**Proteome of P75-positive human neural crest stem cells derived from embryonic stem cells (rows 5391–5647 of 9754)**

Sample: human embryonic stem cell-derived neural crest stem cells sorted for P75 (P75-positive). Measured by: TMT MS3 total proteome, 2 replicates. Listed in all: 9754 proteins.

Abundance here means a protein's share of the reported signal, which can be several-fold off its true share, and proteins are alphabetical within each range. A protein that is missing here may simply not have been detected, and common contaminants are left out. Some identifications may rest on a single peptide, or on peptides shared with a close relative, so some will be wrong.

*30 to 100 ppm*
Gene	Name
CCDC97	Coiled-coil domain-containing protein 97
CHAC2	Glutathione-specific gamma-glutamylcyclotransferase 2
CHM	Rab proteins geranylgeranyltransferase component A 1
COQ3	Ubiquinone biosynthesis O-methyltransferase, mitochondrial
DR1	Protein Dr1
FSAF1	40S small subunit processome assembly factor 1
GPC2	Glypican-2
MFN1	Mitofusin-1
MRPL14	Large ribosomal subunit protein uL14m
NDUFB9	NADH dehydrogenase [ubiquinone] 1 beta subcomplex subunit 9
PACSIN3	Protein kinase C and casein kinase substrate in neurons protein 3
PIBF1	Progesterone-induced-blocking factor 1
TAF6L	TAF6-like RNA polymerase II p300/CBP-associated factor-associated factor 65 kDa subunit 6L
VTI1A	Vesicle transport through interaction with t-SNAREs homolog 1A
WDR81	WD repeat-containing protein 81
ZBTB10	Zinc finger and BTB domain-containing protein 10

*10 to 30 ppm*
Gene	Protein name
AADAT	Kynurenine/alpha-aminoadipate aminotransferase, mitochondrial
ABRAXAS1	BRCA1-A complex subunit Abraxas 1
ACTN3	Alpha-actinin-3
ACTR3B	Actin-related protein 3B
ADGRL3	Adhesion G protein-coupled receptor L3
AGPAT3	1-acyl-sn-glycerol-3-phosphate acyltransferase gamma
AGPAT5	1-acyl-sn-glycerol-3-phosphate acyltransferase epsilon
ALAD	Delta-aminolevulinic acid dehydratase
ANKRD54	Ankyrin repeat domain-containing protein 54
ANPEP	Aminopeptidase N
AP4S1	AP-4 complex subunit sigma-1
APIP	Methylthioribulose-1-phosphate dehydratase
ARL1	ADP-ribosylation factor-like protein 1
ART3	Ecto-ADP-ribosyltransferase 3
ATG101	Autophagy-related protein 101
BCL9L	B-cell CLL/lymphoma 9-like protein
BIN3	Bridging integrator 3
BLOC1S4	Biogenesis of lysosome-related organelles complex 1 subunit 4
BLTP2	Bridge-like lipid transfer protein family member 2
BMP2K	BMP-2-inducible protein kinase
BORCS5	BLOC-1-related complex subunit 5
BRMS1	Breast cancer metastasis-suppressor 1
BSDC1	BSD domain-containing protein 1
BTN2A1	Butyrophilin subfamily 2 member A1
C1orf226	Uncharacterized protein C1orf226
CAMKMT	Calmodulin-lysine N-methyltransferase
CAMKV	CaM kinase-like vesicle-associated protein
CAMSAP3	Calmodulin-regulated spectrin-associated protein 3
CASP2	Caspase-2
CCDC8	Coiled-coil domain-containing protein 8
CD46	Membrane cofactor protein
CEBPG	CCAAT/enhancer-binding protein gamma
CEP192	Centrosomal protein of 192 kDa
CEP55	Centrosomal protein of 55 kDa
CERCAM	Inactive glycosyltransferase 25 family member 3
CHD5	Chromodomain-helicase-DNA-binding protein 5
CISD3	CDGSH iron-sulfur domain-containing protein 3, mitochondrial
CIZ1	Cip1-interacting zinc finger protein
CKS2	Cyclin-dependent kinases regulatory subunit 2
CNNM3	Metal transporter CNNM3
CNTN6	Contactin-6
COMMD10	COMM domain-containing protein 10
COMMD2	COMM domain-containing protein 2
COMMD4	COMM domain-containing protein 4
COMMD6	COMM domain-containing protein 6
CORO2A	Coronin-2A
COX15	Heme A synthase COX15
CUEDC2	CUE domain-containing protein 2
CUSTOS	Protein CUSTOS
CXorf38	Uncharacterized protein CXorf38
CYP1B1	Cytochrome P450 1B1
DDX28	Probable ATP-dependent RNA helicase DDX28
DEPDC1B	DEP domain-containing protein 1B
DNAJB2	DnaJ homolog subfamily B member 2
DNAJB4	DnaJ homolog subfamily B member 4
DNAJC21	DnaJ homolog subfamily C member 21
DOCK10	Dedicator of cytokinesis protein 10
DROSHA	Ribonuclease 3
DYM	Dymeclin
EML3	Echinoderm microtubule-associated protein-like 3
EPN2	Epsin-2
ERI1	3'-5' exoribonuclease 1
EVI5L	EVI5-like protein
FADD	FAS-associated death domain protein
FAM193A	Protein FAM193A
FAM193B	Protein FAM193B
FCF1	rRNA-processing protein FCF1 homolog
FCHSD2	F-BAR and double SH3 domains protein 2
FKBP1A	Peptidyl-prolyl cis-trans isomerase FKBP1A
FTSJ1	tRNA (cytidine(32)/guanosine(34)-2'-O)-methyltransferase
GALNT11	Polypeptide N-acetylgalactosaminyltransferase 11
GATD1	Glutamine amidotransferase-like class 1 domain-containing protein 1
GLRX	Glutaredoxin-1
GLUD2	Glutamate dehydrogenase 2, mitochondrial
GOSR2	Golgi SNAP receptor complex member 2
GPN1	GPN-loop GTPase 1
GRAMD4	GRAM domain-containing protein 4
HEMK2	Methyltransferase HEMK2
HIRIP3	HIRA-interacting protein 3
HPDL	4-hydroxyphenylpyruvate dioxygenase-like protein
HSD17B8	(3R)-3-hydroxyacyl-CoA dehydrogenase
ID1	DNA-binding protein inhibitor ID-1
IFT56	Intraflagellar transport protein 56
IGDCC3	Immunoglobulin superfamily DCC subclass member 3
INO80	Chromatin-remodeling ATPase INO80
IRF3	Interferon regulatory factor 3
ISOC2	Isochorismatase domain-containing protein 2
ITFG1	T-cell immunomodulatory protein
JMJD7	Bifunctional peptidase and (3S)-lysyl hydroxylase JMJD7
KANK1	KN motif and ankyrin repeat domain-containing protein 1
KAT6B	Histone acetyltransferase KAT6B
KIF16B	Kinesin-like protein KIF16B
KIFAP3	Kinesin-associated protein 3
KNL1	Outer kinetochore KNL1 complex subunit KNL1
LAMTOR2	Ragulator complex protein LAMTOR2
LIMD1	LIM domain-containing protein 1
LPCAT2	Lysophosphatidylcholine acyltransferase 2
LPIN1	Phosphatidate phosphatase LPIN1
LRP1B	Low-density lipoprotein receptor-related protein 1B
LRRC8D	Volume-regulated anion channel subunit LRRC8D
LZTS2	Leucine zipper putative tumor suppressor 2
MAOA	Amine oxidase [flavin-containing] A
MAP4K3	Mitogen-activated protein kinase kinase kinase kinase 3
MBD2	Methyl-CpG-binding domain protein 2
MBNL1	Muscleblind-like protein 1
MCF2L	Guanine nucleotide exchange factor DBS
METTL17	Ribosome assembly protein METTL17, mitochondrial
MGST3	Glutathione S-transferase 3, mitochondrial
MIB2	E3 ubiquitin-protein ligase MIB2
MICOS13	MICOS complex subunit MIC13
MINDY3	Ubiquitin carboxyl-terminal hydrolase MINDY-3
MLST8	Target of rapamycin complex subunit LST8
MMAB	Corrinoid adenosyltransferase MMAB
MMRN1	Multimerin-1
MRGBP	MRG/MORF4L-binding protein
MRPL42	Large ribosomal subunit protein mL42
MRPS18C	Small ribosomal subunit protein bS18m
MSANTD2	Myb/SANT-like DNA-binding domain-containing protein 2
MT-ATP6	ATP synthase F(0) complex subunit a
MTM1	Myotubularin
MTMR14	Phosphatidylinositol-3,5-bisphosphate 3-phosphatase MTMR14
MTMR9	Myotubularin-related protein 9
MTX1	Metaxin-1
MYO19	Unconventional myosin-XIX
MZT1	Mitotic-spindle organizing protein 1
NDRG2	Protein NDRG2
NDUFAF3	NADH dehydrogenase [ubiquinone] 1 alpha subcomplex assembly factor 3
NEU1	Sialidase-1
NFAT5	Nuclear factor of activated T-cells 5
NFATC4	Nuclear factor of activated T-cells, cytoplasmic 4
NID1	Nidogen-1
NKIRAS2	NF-kappa-B inhibitor-interacting Ras-like protein 2
NOM1	Nucleolar MIF4G domain-containing protein 1
NT5DC3	5'-nucleotidase domain-containing protein 3
PAK5	Serine/threonine-protein kinase PAK 5
PAN2	PAN2-PAN3 deadenylation complex catalytic subunit PAN2
PATZ1	POZ-, AT hook-, and zinc finger-containing protein 1
PAXIP1	PAX-interacting protein 1
PCDHGB7	Protocadherin gamma-B7
PDE1B	Dual specificity calcium/calmodulin-dependent 3',5'-cyclic nucleotide phosphodiesterase 1B
PDK2	[Pyruvate dehydrogenase (acetyl-transferring)] kinase isozyme 2, mitochondrial
PDRG1	p53 and DNA damage-regulated protein 1
PIH1D1	PIH1 domain-containing protein 1
PLA2G15	Lysosomal phospholipase A and acyltransferase
PLEKHA8	Pleckstrin homology domain-containing family A member 8
PLPP3	Phospholipid phosphatase 3
PLSCR3	Phospholipid scramblase 3
PLXNA2	Plexin-A2
POLE2	DNA polymerase epsilon subunit 2
POMT2	Protein O-mannosyl-transferase 2
PON2	Serum paraoxonase/arylesterase 2
PPP1R12B	Protein phosphatase 1 regulatory subunit 12B
PPP2R5A	Serine/threonine-protein phosphatase 2A 56 kDa regulatory subunit alpha isoform
PRDM2	PR domain zinc finger protein 2
PRR36	Proline-rich protein 36
PSEN1	Presenilin-1
PSMC3IP	Homologous-pairing protein 2 homolog
PTPRG	Receptor-type tyrosine-protein phosphatase gamma
PXYLP1	2-phosphoxylose phosphatase 1
RAB3D	Ras-related protein Rab-3D
RAD1	Cell cycle checkpoint protein RAD1
RAD17	Cell cycle checkpoint protein RAD17
RAD18	E3 ubiquitin-protein ligase RAD18
RCC1L	RCC1-like G exchanging factor-like protein
RECQL5	ATP-dependent DNA helicase Q5
REEP4	Receptor expression-enhancing protein 4
RMC1	Regulator of MON1-CCZ1 complex
RNF167	E3 ubiquitin-protein ligase RNF167
RNF41	E3 ubiquitin-protein ligase NRDP1
RP9	Retinitis pigmentosa 9 protein
RPL22L1	Ribosomal protein eL22-like
RREB1	Ras-responsive element-binding protein 1
RTKN	Rhotekin
SAMD4B	Protein Smaug homolog 2
SCAP	Sterol regulatory element-binding protein cleavage-activating protein
SCRN2	Secernin-2
SDF2	Stromal cell-derived factor 2
SEC14L2	SEC14-like protein 2
SERINC3	Serine incorporator 3
SFXN4	Sideroflexin-4
SLC12A9	Solute carrier family 12 member 9
SLC25A17	Peroxisomal membrane protein PMP34
SLC44A1	Choline transporter-like protein 1
SLC5A6	Sodium-dependent multivitamin transporter
SLIT1	Slit homolog 1 protein
SMYD5	Protein-lysine N-trimethyltransferase SMYD5
SNX7	Sorting nexin-7
SRC	Proto-oncogene tyrosine-protein kinase Src
SREK1IP1	Protein SREK1IP1
SRSF12	Serine/arginine-rich splicing factor 12
STX1B	Syntaxin-1B
SUOX	Sulfite oxidase, mitochondrial
SUV39H2	Histone-lysine N-methyltransferase SUV39H2
TACC1	Transforming acidic coiled-coil-containing protein 1
TAMM41	Phosphatidate cytidylyltransferase, mitochondrial
TBP	TATA-box-binding protein
TCF4	Transcription factor 4
TGFBR3	Transforming growth factor beta receptor type 3
TIMM10	Mitochondrial import inner membrane translocase subunit Tim10
TIMP2	Metalloproteinase inhibitor 2
TMEM119	Transmembrane protein 119
TMEM126A	Transmembrane protein 126A
TMEM63B	Mechanosensitive cation channel TMEM63B
TNRC6B	Trinucleotide repeat-containing gene 6B protein
TOR1B	Torsin-1B
TRAF3	TNF receptor-associated factor 3
TRAPPC2L	Trafficking protein particle complex subunit 2-like protein
TRAPPC4	Trafficking protein particle complex subunit 4
TRAPPC9	Trafficking protein particle complex subunit 9
TRIM21	E3 ubiquitin-protein ligase TRIM21
TRIM36	E3 ubiquitin-protein ligase TRIM36
TRMT2A	tRNA (uracil-5-)-methyltransferase homolog A
TSC22D3	TSC22 domain family protein 3
TSC22D4	TSC22 domain family protein 4
TUBAL3	Tubulin alpha chain-like 3
TUBGCP4	Gamma-tubulin complex component 4
TUT1	Speckle targeted PIP5K1A-regulated poly(A) polymerase
TYW3	tRNA wybutosine-synthesizing protein 3 homolog
UBAC1	Ubiquitin-associated domain-containing protein 1
UBE2E1	Ubiquitin-conjugating enzyme E2 E1
UBE2J2	Ubiquitin-conjugating enzyme E2 J2
UGT3A1	UDP-glucuronosyltransferase 3A1
ULK3	Serine/threonine-protein kinase ULK3
USP1	Ubiquitin carboxyl-terminal hydrolase 1
VASN	Vasorin
VGLL4	Transcription cofactor vestigial-like protein 4
VPS28	Vacuolar protein sorting-associated protein 28 homolog
VPS72	Vacuolar protein sorting-associated protein 72 homolog
VSTM2L	V-set and transmembrane domain-containing protein 2-like protein
WARS2	Tryptophan--tRNA ligase, mitochondrial
WASHC3	WASH complex subunit 3
XYLB	Xylulose kinase
YBEY	Endoribonuclease YbeY
ZDHHC2	Palmitoyltransferase ZDHHC2
ZDHHC5	Palmitoyltransferase ZDHHC5
ZFX	Zinc finger X-chromosomal protein
ZNF185	Zinc finger protein 185
ZNF668	Zinc finger protein 668
ZNF800	Zinc finger protein 800
ZNHIT6	Box C/D snoRNA protein 1
ZYG11B	Protein zyg-11 homolog B